Collagen alpha-2(I) chain isoform X1 (LOC106570460) in Salmo salar [A0A1S3M538]

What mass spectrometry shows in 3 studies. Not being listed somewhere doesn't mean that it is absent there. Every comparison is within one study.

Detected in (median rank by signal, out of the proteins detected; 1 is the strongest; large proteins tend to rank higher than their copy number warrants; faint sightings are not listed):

foodcrust [rank 44 of 190 (1 study)]
telencephalon [rank 460 of 9700 (1 study)]
pituitary gland [rank 1000 of 9400 (1 study)]
skin mucus [rank 400 of 860 (1 study)]
cerebellum [rank 3800 of 9300 (1 study)]
optic tectum [rank 4100 of 9400 (1 study)]